## Danio rerio si:ch211-286o17.1 Si:ch211-286o17.1

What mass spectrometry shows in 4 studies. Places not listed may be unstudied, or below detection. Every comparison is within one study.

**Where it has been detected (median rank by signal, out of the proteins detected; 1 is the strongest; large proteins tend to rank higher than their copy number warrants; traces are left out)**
• larval trunk — #680 of 5700 (1 study)
• PAC2 cells — #1900 of 6400 (1 study)
• larva — #2100 of 6000 (1 study)
• endothelial cells — #1200 of 2000 (1 study)